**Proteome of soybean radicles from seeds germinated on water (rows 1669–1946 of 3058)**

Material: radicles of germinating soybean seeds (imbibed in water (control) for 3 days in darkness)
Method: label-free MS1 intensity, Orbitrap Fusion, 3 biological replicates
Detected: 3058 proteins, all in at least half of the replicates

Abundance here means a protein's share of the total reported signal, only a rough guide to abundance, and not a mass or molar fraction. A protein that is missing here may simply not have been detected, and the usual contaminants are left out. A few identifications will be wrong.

| gene or accession | name | abundance (ppm) |
| --- | --- | --- |
| LOC100794736 | Splicing factor 3A subunit 1 | 40 |
| LOC100816481 | Phospholipase A-2-activating protein | 40 |
| LOC100784626 | Cullin-1 | 40 |
| LOC100788765 | HP domain-containing protein | 40 |
| CB5-A2 | Cytochrome b5 heme-binding domain-containing protein | 40 |
| LOC100816590 | RRM domain-containing protein | 40 |
| LOC100789561 | 60S ribosomal protein L12 | 40 |
| GLYMA_10G028300 | Cupin type-1 domain-containing protein | 39 |
| LOC100805602 | Ubiquitin carboxyl-terminal hydrolase | 39 |
| GLYMA_08G025900 | ER-binding immunoglobulin protein BIP2 | 39 |
| C6TDX4 | NADP-dependent oxidoreductase domain-containing protein | 39 |
| SOMT-9 | O-methyltransferase SOMT-9 | 39 |
| GLYMA_06G275700 | Aspartate aminotransferase | 39 |
| LOC100500094 | Small ribosomal subunit protein uS17 | 39 |
| GLYMA_14G215200 | H15 domain-containing protein | 39 |
| LOC100795552 | Longin domain-containing protein | 39 |
| LOC100805113 | NAD(P)H dehydrogenase (quinone) | 39 |
| LOC100305494 | UspA domain-containing protein | 39 |
| LOC100787373 | Suppressor of forked domain-containing protein | 39 |
| LOC100780082 | fructokinase | 39 |
| LOC100788278 | Methanethiol oxidase | 39 |
| LOC100809667 | Uncoupling protein | 38 |
| LOC100795043 | Peptidase C14 caspase domain-containing protein | 38 |
| LOC100809336 | Single-stranded DNA-binding protein | 38 |
| GLYMA_15G083300 | TOG domain-containing protein | 38 |
| GLYMA_09G022900 | Peroxidase | 38 |
| C6T041 | ribulose-phosphate 3-epimerase | 38 |
| LOC100814638 | Dolichyl-diphosphooligosaccharide--protein glycosyltransferase subunit 1 | 38 |
| LOC100801209 | Phosphoribosylaminoimidazole-succinocarboxamide synthase, chloroplastic | 38 |
| LOC100810125 | Signal recognition particle subunit SRP72 | 38 |
| LOC100500192 | CXXC motif containing zinc binding protein | 38 |
| GLYMA_04G233700 | Importin N-terminal domain-containing protein | 38 |
| LOC100305447 | Disease resistance protein/LRR protein-related protein | 38 |
| LOC100795266 | Pseudouridine-5'-phosphate glycosidase | 38 |
| LOC100794849 | Phospholipase D | 38 |
| LOC100782498 | GBF-interacting protein 1 N-terminal domain-containing protein | 38 |
| GLYMA_14G101900 | Transmembrane protein | 38 |
| C6TEA4 | DUF3700 domain-containing protein | 38 |
| LOC100786455 | Dihydrolipoamide acetyltransferase component of pyruvate dehydrogenase complex | 38 |
| LOC100797501 | acetylornithine transaminase | 38 |
| GLYMA_16G082100 | Aldo-keto reductase 1 | 38 |
| LOC100790835 | UDP-glucuronate decarboxylase | 38 |
| GLYMA_08G104900 | Stress-associated endoplasmic reticulum protein | 38 |
| LOC100500171 | 60S ribosomal protein L38 | 38 |
| IFR1 | Isoflavone reductase | 37 |
| LOC100792682 | Uncharacterized protein | 37 |
| LOC100807402 | NAC-A/B domain-containing protein | 37 |
| LOC100782242 | Clp R domain-containing protein | 37 |
| C6TEX4 | Mitochondrial outer membrane protein porin 6 | 37 |
| LOC100798089 | RRM domain-containing protein | 37 |
| LOC100499912 | Small ribosomal subunit protein uS10 domain-containing protein | 37 |
| C6SXE9 | Stress-response A/B barrel domain-containing protein | 37 |
| GLYMA_08G015900 | Puromycin-sensitive aminopeptidase | 37 |
| GLYMA_18G298200 | Enoyl reductase (ER) domain-containing protein | 37 |
| LOC100784126 | CBM20 domain-containing protein | 37 |
| C6T4X0 | UspA domain-containing protein | 37 |
| LOC100306093 | Glutaredoxin domain-containing protein | 37 |
| LOC100810915 | DUF1682 family protein | 37 |
| GLYMA_11G149900 | Ataxin-2 C-terminal domain-containing protein | 37 |
| C6T2C1 | MD-2-related lipid-recognition domain-containing protein | 37 |
| C6TF02 | Aminomethyltransferase | 37 |
| LOC100791039 | Splicing factor 3B subunit 4 | 36 |
| LOC100802385 | Senescence domain-containing protein | 36 |
| LOC100817195 | CN hydrolase domain-containing protein | 36 |
| LOC100787009 | UDP-glucuronate decarboxylase | 36 |
| LOC100803020 | Succinate dehydrogenase [ubiquinone] flavoprotein subunit, mitochondrial | 36 |
| LOC100804648 | DNA/RNA-binding protein Alba-like domain-containing protein | 36 |
| LOC100786882 | RRM domain-containing protein | 36 |
| GLYMA_07G240700 | Thiaminase-2/PQQC domain-containing protein | 36 |
| CCR | cinnamoyl-CoA reductase | 36 |
| LOC100819679 | Casein kinase II subunit alpha | 36 |
| GLYMA_15G011000 | DUF642 domain-containing protein | 36 |
| LOC100819808 | Elongation factor Ts, mitochondrial | 36 |
| LOC100796209 | Probable bifunctional methylthioribulose-1-phosphate dehydratase/enolase-phosphatase E1 | 36 |
| C6TGV2 | Isocitrate dehydrogenase | 36 |
| LOC100499950 | AD domain-containing protein | 36 |
| rps16 | Small ribosomal subunit protein bS16c | 36 |
| LOC100500119 | Protein FAM136A | 35 |
| LOC100306198 | DM2 domain-containing protein | 35 |
| GLYMA_08G097700 | K Homology domain-containing protein | 35 |
| LOC547737 | Cyclin-dependent kinases regulatory subunit | 35 |
| LOC100809144 | Pro-apoptotic serine protease NMA111 | 35 |
| LOC102665546 | galactinol--sucrose galactosyltransferase | 35 |
| LOC100813342 | Ribosomal protein L30 ferredoxin-like fold domain-containing protein | 35 |
| LOC100775460 | SAM domain-containing protein | 35 |
| G6PDH2 | Glucose-6-phosphate 1-dehydrogenase | 35 |
| GLYMA_17G243600 | Succinate dehydrogenase subunit 5, mitochondrial | 35 |
| LOC106796585 | Uncharacterized protein | 35 |
| LOC100813467 | PRISE-like Rossmann-fold domain-containing protein | 35 |
| LOC100790764 | Sulfite reductase [ferredoxin], chloroplastic | 35 |
| loxA | Lipoxygenase | 35 |
| LOC100792737 | Probable 6-phosphogluconolactonase | 35 |
| LOC100816539 | Ig-like domain-containing protein | 35 |
| LOC100778716 | Cysteine proteinase | 35 |
| LOC100777705 | Actin | 35 |
| LOC100794121 | Peptidase M20 dimerisation domain-containing protein | 35 |
| LOC100499782 | U6 snRNA-associated Sm-like protein LSm3 | 35 |
| LOC100526922 | 18 kDa Sin3-associated polypeptide | 35 |
| LOC100784639 | Guanosine nucleotide diphosphate dissociation inhibitor | 34 |
| GLYMA_04G199200 | E2 ubiquitin-conjugating enzyme | 34 |
| LOC100800392 | G3BP-like protein | 34 |
| LOC100820006 | Serine/threonine-protein phosphatase | 34 |
| LOC100785660 | Lysine--tRNA ligase | 34 |
| LOC100795029 | allantoinase | 34 |
| LOC100808237 | K Homology domain-containing protein | 34 |
| LOC100807407 | phosphoenolpyruvate carboxylase | 34 |
| GLYMA_05G041900 | Elongation factor Tu | 34 |
| LOC100778178 | OBG-type G domain-containing protein | 34 |
| LOC100802879 | threonine--tRNA ligase | 34 |
| GLYMA_09G031800 | Small ribosomal subunit protein bS1c | 34 |
| LOC100799034 | 6-phosphogluconate dehydrogenase, decarboxylating | 34 |
| LOC100788197 | CRAL-TRIO domain-containing protein | 34 |
| GLYMA_11G107200 | L-ascorbate peroxidase | 34 |
| C6SZ14 | acireductone dioxygenase (Fe(2+)-requiring) | 33 |
| GLYMA_07G206200 | Mitogen-activated protein kinase | 33 |
| LOC100777531 | PX domain-containing protein | 33 |
| LOC100789058 | Serine/threonine-protein phosphatase 2A 55 kDa regulatory subunit B | 33 |
| LOC100804429 | Pyrophosphate--fructose 6-phosphate 1-phosphotransferase subunit beta | 33 |
| C6TFV2 | N-acetyltransferase domain-containing protein | 33 |
| LOC100306124 | Single-stranded DNA-binding protein | 33 |
| LOC100805156 | CTLH domain-containing protein | 33 |
| LOC100792702 | Transportin-1 | 33 |
| GLYMA_08G223200 | RRM domain-containing protein | 33 |
| LOC100499875 | Ribosomal protein L19 | 33 |
| C6TBK9 | ER membrane protein complex subunit 2 | 33 |
| LOC100809120 | 3-deoxy-8-phosphooctulonate synthase | 33 |
| C6T8I2 | Aminotransferase class I/classII large domain-containing protein | 33 |
| LOC100810088 | Aconitate hydratase | 33 |
| C6SWL0 | Glutathione peroxidase | 33 |
| LOC100784830 | Ribosomal protein L13a | 33 |
| LOC100306174 | 60S ribosomal protein L18a | 33 |
| GLYMA_14G061500 | Uncharacterized protein | 33 |
| UGT708D1 | UDP-glycosyltransferase 708D1 | 33 |
| LOC100802469 | Coatomer subunit beta | 33 |
| LOC100804602 | C2 domain-containing protein | 33 |
| LOC100818483 | 6,7-dimethyl-8-ribityllumazine synthase | 32 |
| GLYMA_10G220100 | Ras-related protein Rab7 | 32 |
| GLYMA_16G100400 | Knottins-like domain-containing protein | 32 |
| LOC100306624 | 60S ribosomal protein L35 | 32 |
| LOC100781483 | Cyclase | 32 |
| LOC100789053 | pyruvate decarboxylase | 32 |
| LOC100820376 | Argonaute 4 | 32 |
| LOC100789385 | Cation-transporting ATPase | 32 |
| C6TF34 | inorganic diphosphatase | 32 |
| LOC100803974 | soluble epoxide hydrolase | 32 |
| C6SWE3 | Uncharacterized protein | 32 |
| LOC100796815 | Carboxypeptidase | 32 |
| LOC100810291 | Proteasome subunit beta | 32 |
| atp8 | ATPase subunit 8 | 32 |
| LOC100777096 | non-specific serine/threonine protein kinase | 32 |
| LOC100781948 | Leucine-rich repeat-containing N-terminal plant-type domain-containing protein | 32 |
| LOC100500080 | Stress-response A/B barrel domain-containing protein | 32 |
| LOC100796575 | Microtubule-associated protein 70-2 | 32 |
| LOC100797487 | J domain-containing protein | 32 |
| LOC100817491 | Uncharacterized protein | 32 |
| LOC100808941 | Uncharacterized protein | 31 |
| GLYMA_03G128300 | glutamate synthase (ferredoxin) | 31 |
| LOC100794783 | Oleosin | 31 |
| LOC100499840 | Uncharacterized protein | 31 |
| LOC100800173 | K Homology domain-containing protein | 31 |
| C6T5C4 | Fumarate reductase/succinate dehydrogenase flavoprotein-like C-terminal domain-containing protein | 31 |
| LOC100499684 | Protein SPIRAL1-like 1 | 31 |
| C6SZ15 | Uncharacterized protein | 31 |
| LOC100816527 | Cystatin domain-containing protein | 31 |
| LOC100500534 | B12D protein | 31 |
| LOC100809534 | Ribonuclease | 31 |
| LOC100306294 | Uncharacterized protein | 31 |
| GLYMA_13G055400 | Uncharacterized protein | 31 |
| GLYMA_14G218800 | Phosphotransferase | 31 |
| LOC100811673 | Uncharacterized protein | 31 |
| GLYMA_03G230600 | DUF538 family protein | 31 |
| LOC100804938 | Acetyltransferase component of pyruvate dehydrogenase complex | 31 |
| LOC100788844 | Acid beta-fructofuranosidase | 31 |
| LOC100810160 | non-specific serine/threonine protein kinase | 31 |
| LOC100811870 | Ubiquitin-like domain-containing protein | 30 |
| LOC100815500 | Signal recognition particle receptor subunit beta | 30 |
| GLYMA_09G070700 | Methylthioribose-1-phosphate isomerase | 30 |
| LOC100778966 | dynamin GTPase | 30 |
| LOC100803241 | NAD-dependent epimerase/dehydratase domain-containing protein | 30 |
| LOC100817833 | Uncharacterized protein | 30 |
| LOC100809163 | Riboflavin synthase | 30 |
| GLYMA_10G176400 | Uncharacterized protein | 30 |
| C6TEE9 | Protein CDI | 30 |
| C6T319 | ER membrane protein complex subunit 7 beta-sandwich domain-containing protein | 30 |
| C6SWU2 | Bet v I/Major latex protein domain-containing protein | 30 |
| LOC100808070 | Oxysterol-binding protein | 30 |
| LOC100796746 | aspartate carbamoyltransferase | 30 |
| LOC100817228 | ATP citrate synthase | 30 |
| LOC100779210 | ACT domain-containing protein | 30 |
| GLYMA_08G152800 | Leucine-rich repeat-containing N-terminal plant-type domain-containing protein | 30 |
| LOC100306658 | ATPase inhibitor | 30 |
| C6TB76 | protein-serine/threonine phosphatase | 30 |
| LOC100779619 | Aspartic proteinase | 30 |
| Ahas3 | Acetolactate synthase | 30 |
| GLYMA_10G156900 | phosphoribosylamine--glycine ligase | 30 |
| LOC100809769 | SKP1-like protein | 30 |
| LOC100784434 | Phospholipase D | 30 |
| GLYMA_16G092800 | 60S ribosomal protein L13a | 30 |
| LOC100803742 | Plastid lipid-associated protein/fibrillin conserved domain-containing protein | 30 |
| LOC100818953 | SEC1 family transport protein SLY1 | 30 |
| LOC100791511 | Peptidase A1 domain-containing protein | 30 |
| LOC100787543 | Uncharacterized protein | 29 |
| GLYMA_02G294500 | Pyruvate dehydrogenase E1 component subunit beta | 29 |
| LOC100808383 | Serine/threonine protein kinase | 29 |
| GLYMA_04G041500 | Cysteine proteinase | 29 |
| LOC100818868 | Peptidase A1 domain-containing protein | 29 |
| LOC100778892 | glucan endo-1,3-beta-D-glucosidase | 29 |
| LOC100778071 | Uncharacterized protein | 29 |
| LOC100777078 | 26S proteasome non-ATPase regulatory subunit 2 homolog | 29 |
| LOC100809547 | Arginine biosynthesis bifunctional protein ArgJ, chloroplastic | 29 |
| LOC100805354 | PROP1-like PPR domain-containing protein | 29 |
| LOC100796791 | Heat shock 70 kDa protein, mitochondrial | 29 |
| LOC100817128 | Uncharacterized protein | 29 |
| LOC100800904 | ATP citrate synthase | 29 |
| LOC100812698 | Arginine/serine-rich splicing factor | 29 |
| LOC100807075 | MHD domain-containing protein | 29 |
| LOC100795224 | Uncharacterized protein | 29 |
| CYP7 | Peptidyl-prolyl cis-trans isomerase | 29 |
| LOC100777154 | ADP,ATP carrier protein | 29 |
| LOC100788807 | P-type Ca(2+) transporter | 29 |
| LOC100782073 | Methylenetetrahydrofolate reductase | 29 |
| LOC100804285 | Elongation factor Ts, mitochondrial | 29 |
| C6T1N4 | DUF538 domain-containing protein | 29 |
| LOC100786132 | RRM domain-containing protein | 28 |
| GLYMA_20G164700 | Acidic endochitinase | 28 |
| LOC100306384 | Protein groES | 28 |
| LOC100788796 | Cytochrome b5 heme-binding domain-containing protein | 28 |
| LOC100789861 | DUF4057 domain-containing protein | 28 |
| LOC100500267 | Uncharacterized protein | 28 |
| LOC100788381 | ERBB-3 BINDING PROTEIN 1 | 28 |
| LOC100812448 | GMP synthase [glutamine-hydrolyzing] | 28 |
| LOC100787210 | Adenosylhomocysteinase | 28 |
| LOC100786733 | 40S ribosomal protein S12 | 28 |
| LOC100802384 | Importin N-terminal domain-containing protein | 28 |
| C6TJS6 | 20 kDa chaperonin, chloroplastic | 28 |
| C6TG44 | S1 motif domain-containing protein | 28 |
| LOC100788102 | RRM domain-containing protein | 28 |
| LOC100817224 | Uncharacterized protein | 28 |
| GLYMA_13G061100 | Uncharacterized protein | 28 |
| LOC100792647 | Uncharacterized protein | 28 |
| LOC100784817 | NAD-dependent epimerase/dehydratase domain-containing protein | 28 |
| LOC100798944 | GrpE protein homolog | 28 |
| LOC100779966 | Prohibitin | 28 |
| LOC100812958 | PCI domain-containing protein | 28 |
| LOC100500027 | Signal recognition particle 19 kDa protein | 28 |
| LOC100811968 | Translin | 28 |
| LOC100798741 | Zinc finger ZPR1-type domain-containing protein | 28 |
| LOC100799142 | UDP-glucose 6-dehydrogenase | 28 |
| LOC100794097 | RRM domain-containing protein | 28 |
| LOC100787619 | Subtilisin-like protease SBT2.6 | 28 |
| Q8L7J5 | Pyruvate kinase | 28 |
| C6TJQ6 | RRM domain-containing protein | 28 |
| LOC100775219 | Beta-glucosidase | 28 |
| LOC100795235 | V-type proton ATPase subunit E | 27 |
| LOC100782562 | N-acetyltransferase domain-containing protein | 27 |
| LOC100819985 | Alpha-L-fucosidase | 27 |
| LOC100800725 | Uncharacterized protein | 27 |
| LOC100797709 | RRM domain-containing protein | 27 |
| LOC100805822 | RRM domain-containing protein | 27 |
| LSM4 | U6 snRNA-associated Sm-like protein LSm4 | 27 |
| LOC548006 | Mitochondrial phosphate transporter | 27 |
| LOC100788347 | Probable N-acetyl-gamma-glutamyl-phosphate reductase, chloroplastic | 27 |
| LOC100798234 | RRM domain-containing protein | 27 |
| LOC100811383 | DUF3700 domain-containing protein | 27 |
| LOC100799658 | CAAX prenyl protease | 27 |
| LOC100799923 | Enoyl reductase (ER) domain-containing protein | 27 |
| LOC100788515 | RRM domain-containing protein | 27 |
| C6SX35 | 4Fe-4S ferredoxin-type domain-containing protein | 27 |
| GLYMA_05G134900 | Uncharacterized protein | 27 |
| GLYMA_09G177500 | H15 domain-containing protein | 27 |
| LOC100789268 | 3-phosphoshikimate 1-carboxyvinyltransferase | 27 |
| LOC100789920 | Glucose-1-phosphate adenylyltransferase | 26 |
| LOC100786103 | Isocitrate dehydrogenase | 26 |
| GLYMA_11G234500 | Soluble NSF attachment protein 11 | 26 |
| LOC100815240 | Protein arginine N-methyltransferase | 26 |
| LOC100783691 | anthranilate synthase | 26 |
| LOC100788184 | Acyl-CoA dehydrogenase IBR3 | 26 |
| LOC100499713 | protein-serine/threonine phosphatase | 26 |